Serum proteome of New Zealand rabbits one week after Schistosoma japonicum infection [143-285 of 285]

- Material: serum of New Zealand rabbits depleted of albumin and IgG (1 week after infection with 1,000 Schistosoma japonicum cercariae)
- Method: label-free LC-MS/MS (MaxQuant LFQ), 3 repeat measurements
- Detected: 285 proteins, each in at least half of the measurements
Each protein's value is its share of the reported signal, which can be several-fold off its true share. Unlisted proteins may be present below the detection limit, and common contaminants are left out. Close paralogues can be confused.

id,protein,share (ppm)
F12,Coagulation factor XII,160
A0A5F9DF79,Uncharacterized protein,160
MFAP4,Microfibril associated protein 4,160
G1U2Q3,Apolipoprotein C-II,160
YWHAZ,Tyrosine 3-monooxygenase/tryptophan 5-monooxygenase activation protein zeta,150
PCYOX1,Prenylcysteine oxidase 1,150
TPM4,Tropomyosin 4,150
G1SGU0,CN hydrolase domain-containing protein,140
C8B,Complement component C8 beta chain,140
IL1RAP,Interleukin 1 receptor accessory protein,140
MYH9,Myosin heavy chain 9,140
G1T6X7,Carboxylic ester hydrolase,140
CPN1,Carboxypeptidase N subunit 1,130
F13B,Coagulation factor XIII B chain,130
HSP90AA1,Heat shock protein HSP 90-alpha,130
PRDX6,Peroxiredoxin 6,120
PSMA5,Proteasome subunit alpha type,110
FGA,Fibrinogen alpha chain,110
O62663,ATS-22,110
CA1,Carbonic anhydrase 1,110
HSPA8,Heat shock protein family A (Hsp70) member 8,110
G1TRK9,Ig-like domain-containing protein,110
EFEMP1,EGF containing fibulin extracellular matrix protein 1,100
C8A,Complement component C8 alpha chain,100
G1SVY8,Creatine kinase,100
F9,Coagulation factor IX,100
C8G,Complement component C8 gamma chain,92
APOC4,Apolipoprotein C-IV,88
COL1A2,Collagen alpha-2(I) chain,88
LDHB,L-lactate dehydrogenase,85
CETP,Cholesteryl ester transfer protein,76
GAPDH,Glyceraldehyde-3-phosphate dehydrogenase,74
TUBA4A,Tubulin alpha chain,74
VCAM-1,Adhesion molecule VCAM-1,73
TCN2,Transcobalamin 2,72
PRDX1,Peroxiredoxin-1,69
CAT,Catalase,67
NCAM1,Neural cell adhesion molecule 1,67
SERPINH1,Collagen-binding protein,65
A0A5F9DEL1,Ig-like domain-containing protein,62
ECM1,Extracellular matrix protein 1,61
COL3A1,Collagen type III alpha 1 chain,61
PPIA,Peptidyl-prolyl cis-trans isomerase A,58
ADIC,Complement C1q subcomponent subunit A,58
PSMA6,Proteasome subunit alpha type,57
P12337,Liver carboxylesterase 1,56
CD44,CD44 antigen,55
MYL9,Myosin light chain 9,54
POSTN,Periostin,53
PLXND1,Plexin D1,52
ANGPTL3,Angiopoietin like 3,52
TUBB,Tubulin beta chain,52
PSMB4,Proteasome subunit beta,51
TAGLN2,Transgelin,50
PSMA1,Proteasome subunit alpha type,49
ALDOB,Fructose-bisphosphate aldolase B,47
ALDOA,Fructose-bisphosphate aldolase A,46
G1TYD2,Ig-like domain-containing protein,44
PSMB2,Proteasome subunit beta,43
PSMA8,Proteasome endopeptidase complex,43
PSMA3,Proteasome endopeptidase complex,42
P01697,Ig kappa chain V region AH80-5,41
G1TKL2,EF-hand domain-containing protein,40
TUBB1,Tubulin beta 1 class VI,39
LGALS1,Galectin,39
DKK3,Dickkopf WNT signaling pathway inhibitor 3,38
FAP,Fibroblast activation protein alpha,38
ALDH1A1,Aldehyde dehydrogenase 1A1,38
GP1BA,Glycoprotein Ib platelet subunit alpha,37
Q29514,Serum amyloid A protein,37
TGFBI,Transforming growth factor-beta-induced protein ig-h3,36
CALM,Calmodulin,34
CNTN1,Contactin 1,33
HSPA5,78 kDa glucose-regulated protein,31
PSMA4,Proteasome subunit alpha type,31
A0A5F9D525,"RAP1B, member of RAS oncogene family",30
APMAP,Adipocyte plasma membrane-associated protein,29
PGAM2,Phosphoglycerate mutase,28
ANPEP,Aminopeptidase N,28
PSMA2,Proteasome subunit alpha type,28
UMOD,Uromodulin,27
VASN,Vasorin,27
IDH1,Isocitrate dehydrogenase,27
PSMB1,Proteasome subunit beta,27
CFHR5,Complement factor H related 5,26
TUBA1B,Tubulin alpha chain,25
VNN1,CN hydrolase domain-containing protein,25
CDH1,Cadherin 1,24
FLT4,Vascular endothelial growth factor receptor 3,23
LOC100345698,Transferrin,22
CLSTN1,Calsyntenin 1,21
PKM,Pyruvate kinase PKM,21
G1SVR4,C-type lectin domain-containing protein,21
YWHAE,Tyrosine 3-monooxygenase/tryptophan 5-monooxygenase activation protein epsilon,20
CRISP3,Cysteine rich secretory protein 3,20
A0A5F9C7H2,Ig-like domain-containing protein,19
CD14,Monocyte differentiation antigen CD14,19
CDH5,Cadherin-5,19
CTSB,Cathepsin B,19
PSMB8,Proteasome subunit beta,18
PSMB5,Proteasome subunit beta,18
PEPD,Peptidase D,17
PSMB3,Proteasome subunit beta,17
TPI1,Triosephosphate isomerase,17
A0A5F9CW40,Ig-like domain-containing protein,16
LCAT,Phosphatidylcholine-sterol acyltransferase,16
GOLM1,Golgi membrane protein 1,15
SAA1,Serum amyloid A-1 protein,15
PM20D1,Peptidase M20 domain containing 1,14
APOF,Apolipoprotein F,14
IL6ST,Interleukin 6 signal transducer,14
FUCA2,Alpha-L-fucosidase,14
DSG2,Desmoglein 2,13
CACNA2D1,Voltage-dependent calcium channel subunit alpha-2/delta-1,13
CAP1,Adenylyl cyclase-associated protein,13
LTA4H,Leukotriene A(4) hydrolase,13
CORO1A,Coronin,13
CALR,Calreticulin,13
G1U6C9,Transglut_N domain-containing protein,12
A0A5F9DA41,Insulin-like growth factor-binding protein 2,12
COLEC10,Collectin subfamily member 10,12
G1T6K0,COesterase domain-containing protein,12
PLEK,Pleckstrin,12
PTPRG,Protein-tyrosine-phosphatase,12
RAC1,Rac family small GTPase 1,12
HSP90AB1,Heat shock protein HSP 90-beta,12
ACAT2,Acetyl-CoA acetyltransferase 2,11
PSMB10,Proteasome subunit beta,10
AFP,Alpha fetoprotein,9.9
CUTA,CutA divalent cation tolerance homolog,9.7
MDH1,Malate dehydrogenase,9.6
HSPG2,Heparan sulfate proteoglycan 2,9.5
YWHAB,Tyrosine 3-monooxygenase/tryptophan 5-monooxygenase activation protein beta,8.4
GDI1,Rab GDP dissociation inhibitor,8.3
A0A5F9C4W7,SERPIN domain-containing protein,8.2
PARK7,Maillard deglycase,7.5
ME1,Malic enzyme,7.5
G1U8L3,Alpha-amylase,6.1
DPEP2,Dipeptidase,5.9
G1SCP8,FERM domain-containing protein,5.3
QSOX1,Sulfhydryl oxidase,4.4
A0A5F9C5N8,Ig-like domain-containing protein,3.6
IGF2R,Insulin like growth factor 2 receptor,3.4